Piwi domain-containing protein (vsra-1) in Caenorhabditis elegans

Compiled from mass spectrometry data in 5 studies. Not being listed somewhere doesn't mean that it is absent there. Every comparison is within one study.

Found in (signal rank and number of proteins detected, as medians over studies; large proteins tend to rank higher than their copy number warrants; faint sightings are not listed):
* whole worm — #860 of 1400 (1 study)
* whole organism — #2300 of 4200 (2 studies, 2200 to 2400)
* whole animal — #2600 of 4300 (1 study)

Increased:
* day 6 vs day 0, wild type — insoluble protein aggregates from Caenorhabditis elegans — 5.6x (n=3)